# PE 17:0_20:4

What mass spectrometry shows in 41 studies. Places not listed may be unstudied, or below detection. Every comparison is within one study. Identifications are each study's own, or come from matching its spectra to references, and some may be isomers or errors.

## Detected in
• liver (Mus musculus); 5 studies
• heart (Mus musculus); 3 studies
• blood plasma (Mus musculus); 3 studies
• blood plasma (Homo sapiens); 2 studies
• A549 cells (Homo sapiens); 2 studies
• left ventricle (Homo sapiens); 2 studies
• brain (Mus musculus); 2 studies
• ear skin (Mus musculus); 2 studies
• bone marrow-derived macrophages (Mus musculus); 2 studies
• basal ganglia (Mus musculus); 2 studies
• cerebellum (Mus musculus); 2 studies
• cerebral cortex (Mus musculus); 2 studies
• hippocampus (Mus musculus); 2 studies
• hypothalamus (Mus musculus); 2 studies
• medulla (Mus musculus); 2 studies
• midbrain (Mus musculus); 2 studies
• olfactory bulb (Mus musculus); 2 studies
• pons (Mus musculus); 2 studies
• thalamus (Mus musculus); 2 studies
• right ventricle (Ovis aries); 2 studies
• 1771 cells (Canis lupus familiaris); 1 study
• 17CM98 cells (Canis lupus familiaris); 1 study
• Abram cells (Canis lupus familiaris); 1 study
• Angus cells (Canis lupus familiaris); 1 study
• Bliley cells (Canis lupus familiaris); 1 study
• C2 cells (Canis lupus familiaris); 1 study
• CML10C2 cells (Canis lupus familiaris); 1 study
• CML6M cells (Canis lupus familiaris); 1 study
• CMT12 cells (Canis lupus familiaris); 1 study
• CMT27 cells (Canis lupus familiaris); 1 study
• CTAC cells (Canis lupus familiaris); 1 study
• Cindy-HSA cells (Canis lupus familiaris); 1 study
• D17 cells (Canis lupus familiaris); 1 study
• DH82 cells (Canis lupus familiaris); 1 study
• Den-HSA cells (Canis lupus familiaris); 1 study
• Gracie cells (Canis lupus familiaris); 1 study
• HMPOS cells (Canis lupus familiaris); 1 study
• Jones cells (Canis lupus familiaris); 1 study
• Kinsey cells (Canis lupus familiaris); 1 study
• McKinley cells (Canis lupus familiaris); 1 study
• Moresco cells (Canis lupus familiaris); 1 study
• Nike cells (Canis lupus familiaris); 1 study
• OS24 cells (Canis lupus familiaris); 1 study
• OSA8 cells (Canis lupus familiaris); 1 study
• PARKS cells (Canis lupus familiaris); 1 study
• SB cells (Canis lupus familiaris); 1 study
• STSA-1 cells (Canis lupus familiaris); 1 study
• Tyler1 cells (Canis lupus familiaris); 1 study
• Tyler2 cells (Canis lupus familiaris); 1 study
• Yamane cells (Canis lupus familiaris); 1 study
• skeletal muscle (Danio rerio); 1 study
• whole body (Haemonchus contortus); 1 study
• HEK293 cells (Homo sapiens); 1 study
• tongue (Homo sapiens); 1 study
• subcutaneous adipose tissue (Homo sapiens); 1 study
• visceral adipose tissue (Homo sapiens); 1 study
• A375 cells (Homo sapiens); 1 study
• A549 cells (Homo sapiens with Rickettsia parkeri); 1 study
• U2OS cells (Homo sapiens); 1 study
• MCF-7 cells (Homo sapiens); 1 study
• T-47D cells (Homo sapiens); 1 study
• MIA PaCa-2 cells (Homo sapiens); 1 study
• blood (Homo sapiens); 1 study
• Hep3B cells (Homo sapiens); 1 study
• RCC4 cells (Homo sapiens); 1 study
• HT-1080 cells (Homo sapiens); 1 study
• adrenal gland (Mus musculus); 1 study
• brown adipose tissue (Mus musculus); 1 study
• kidney (Mus musculus); 1 study
• skeletal muscle (Mus musculus); 1 study
• testis (Mus musculus); 1 study
• inguinal adipose tissue (Mus musculus); 1 study
• perigonadal adipose tissue (Mus musculus); 1 study
• heart ventricle (Mus musculus); 1 study
• liver tumor (Mus musculus); 1 study
• spleen (Myotis lucifugus); 1 study
• spleen (Myotis lucifugus with Pseudogymnoascus destructans); 1 study
• white adipose tissue (Myotis lucifugus); 1 study
• gastrocnemius muscle (Rattus norvegicus); 1 study
• heart (Rattus norvegicus); 1 study
• kidney (Rattus norvegicus); 1 study
• lung (Rattus norvegicus); 1 study
• liver (Rattus norvegicus); 1 study
• brown adipose tissue (Rattus norvegicus); 1 study

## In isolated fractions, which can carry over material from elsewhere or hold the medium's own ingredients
• heart, mitochondria (Mus musculus); 1 study
• kidney cortex, mitochondria (Rattus norvegicus); 1 study

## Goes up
• human A375 melanoma cells | vemurafenib-resistant vs parental | 2.2× (n=4)
• blood plasma of adult male FVB/NJ mice | streptozotocin-induced diabetes (16 weeks) vs non-diabetic vehicle | 1.6× (n=6)
• bone marrow-derived macrophages from male C57BL/6J mice | acetylated LDL preload vs untreated | 3.2× (n=4)
• bone marrow-derived macrophages from male C57BL/6J mice | TLR2 ligand (48 h) vs untreated | 2.5× (n=4)
• bone marrow-derived macrophages from male C57BL/6J mice | TLR3 ligand (48 h) vs untreated | 2× (n=4)
• bone marrow-derived macrophages from male C57BL/6J mice | TLR4 ligand (48 h) vs untreated | 2.5× (n=4); this study has 4 more such comparisons
• bone marrow-derived macrophages differentiated in culture from C57BL/6J mice | TLR2 ligand (24 h) vs untreated | 1.6× (n=4)
• bone marrow-derived macrophages differentiated in culture from C57BL/6J mice | TLR4 ligand (24 h) vs untreated | 1.5× (n=4)
• bone marrow-derived macrophages differentiated in culture from C57BL/6J mice | TLR7 ligand (24 h) vs untreated | 1.9× (n=4)
• bone marrow-derived macrophages differentiated in culture from C57BL/6J mice | TLR9 ligand (24 h) vs untreated | 1.9× (n=4); this study has 4 more such comparisons
• bone marrow-derived macrophages from C57BL/6J mice | TLR2 ligand (48 h) vs untreated, wild type | 2.6× (n=4)
• bone marrow-derived macrophages from C57BL/6J mice | TLR3 ligand (48 h) vs untreated, wild type | 1.5× (n=3)
• bone marrow-derived macrophages from C57BL/6J mice | TLR4 ligand (48 h) vs untreated, wild type | 2.8× (n=4)
• bone marrow-derived macrophages from C57BL/6J mice | TLR2 ligand (48 h) vs untreated, TRIF knockout | 1.9× (n=4); this study has 2 more such comparisons
• bone marrow-derived macrophages from C57BL/6J mice | TLR2 ligand (48 h) vs untreated | 2.3× (n=4)
• bone marrow-derived macrophages from C57BL/6J mice | TLR3 ligand (48 h) vs untreated | 1.5× (n=4)
• bone marrow-derived macrophages from C57BL/6J mice | TLR4 ligand (48 h) vs untreated | 3.5× (n=4)
• bone marrow-derived macrophages from C57BL/6J mice | TLR7 ligand (48 h) vs untreated | 2× (n=4); this study has 2 more such comparisons
• bone marrow-derived macrophages from C57BL/6J mice, wild-type | interferon-beta vs untreated | 2.2× (n=4)
• bone marrow-derived macrophages from C57BL/6J mice, wild-type | interferon-gamma vs untreated | 2× (n=4)
• bone marrow-derived macrophages from C57BL/6J mice, wild-type | TLR3 ligand vs untreated | 1.6× (n=4)
• bone marrow-derived macrophages from C57BL/6J mice, wild-type | TLR4 ligand vs untreated | 2.6× (n=4); this study has 4 more such comparisons
• ventricles of 26-week-old female mice | dilated cardiomyopathy vs non-transgenic, both on standard chow | 1.9× (n=8)
• ventricles of 26-week-old male mice | dilated cardiomyopathy vs non-transgenic, both on standard chow | 1.6× (n=7)
• human MCF-7 breast cancer cells | giredestrant (7 days) vs DMSO | 1.5× (n=4)
• human MCF-7 breast cancer cells | giredestrant (14 days) vs DMSO | 1.7× (n=4)
• human MCF-7 breast cancer cells | giredestrant (1 nM, 7 days) vs DMSO | 1.6× (n=4)
• human T-47D breast cancer cells | giredestrant (1 nM, 7 days) vs DMSO | 1.7× (n=4)
• human T-47D breast cancer cells | palbociclib (200 nM, 7 days) vs DMSO | 2× (n=4)
• human T-47D breast cancer cells | giredestrant plus palbociclib (7 days) vs DMSO | 2.3× (n=4)

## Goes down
• human A375 melanoma cells | ranolazine vs no ranolazine, in vemurafenib-resistant cells | 2.9× (n=4)
• blood plasma of adult male FVB/N mice | swim training (4 weeks) vs non-swimming | 1.7× (n=6)
• blood plasma of 26-week-old female mice | alkylglycerol diet vs standard chow, in dilated cardiomyopathy | 1.7× (n=7)
• blood plasma of 26-week-old female mice | alkylglycerol diet vs standard chow, in non-transgenic mice | 1.5× (n=11)
• brown adipose tissue of 8-10 week old male C57BL/6J mice | Fads2 knockout vs wild type | 2.6× (n=3)
• ear skin of 8-10 week old male C57BL/6J mice | Fads2 knockout vs wild type | 2.3× (n=3)
• kidney of 8-10 week old male C57BL/6J mice | Fads2 knockout vs wild type | 1.7× (n=3)
• liver of 8-10 week old male C57BL/6J mice | Fads2 knockout vs wild type | 4.5× (n=3)
• skeletal muscle of 8-10 week old male C57BL/6J mice | Fads2 knockout vs wild type | 1.6× (n=3)
• testis of 8-10 week old male C57BL/6J mice | Fads2 knockout vs wild type | 1.9× (n=3)
• ventricles of approximately 20-week-old male FVB/N mice | dnPI3K transgene (homozygous) vs non-transgenic, males | 1.5× (n=7)